SPAC521.04c Putative cation exchanger C521.04c in Schizosaccharomyces pombe

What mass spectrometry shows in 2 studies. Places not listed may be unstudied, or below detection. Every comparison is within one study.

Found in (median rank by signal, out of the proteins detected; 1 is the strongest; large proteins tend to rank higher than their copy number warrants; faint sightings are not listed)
• cultured cells — #2500 of 3600 (1 study)

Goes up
• phosphate-free medium for 4 h vs before starvation [Schizosaccharomyces pombe whole-cell lysates]: 3.2x
• phosphate-free medium for 8 h vs before starvation [Schizosaccharomyces pombe whole-cell lysates]: 5.3x
• phosphate-free medium for 12 h vs before starvation [Schizosaccharomyces pombe whole-cell lysates]: 7.3x
• phosphate-free medium for 24 h vs before starvation [Schizosaccharomyces pombe whole-cell lysates]: 12x